# Equus caballus Non-POU domain containing octamer binding (NONO)

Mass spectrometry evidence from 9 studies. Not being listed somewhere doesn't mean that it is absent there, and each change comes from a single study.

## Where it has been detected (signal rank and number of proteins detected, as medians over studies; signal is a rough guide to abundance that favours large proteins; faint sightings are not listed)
  myofibroblasts — rank 140 of 3200 (1 study)
  endometrium — rank 190 of 2000 (1 study)
  yolk sac fluid — rank 310 of 660 (1 study)
  articular cartilage — rank 770 of 3000 (1 study)
  dental pulp — rank 500 of 880 (1 study)
  superficial digital flexor tendon — rank 1100 of 4600 (1 study)
  right ventricle — rank 1200 of 4600 (1 study)
  common digital extensor tendon — rank 1100 of 3800 (1 study)
  deep digital flexor tendon — rank 1200 of 3900 (1 study)
  right atrium — rank 1500 of 3900 (2 studies, 1200 to 1900)
  left ventricle — rank 1700 of 3600 (2 studies, 1500 to 1900)
  left atrium — rank 1600 of 3100 (3 studies, 1200 to 1700)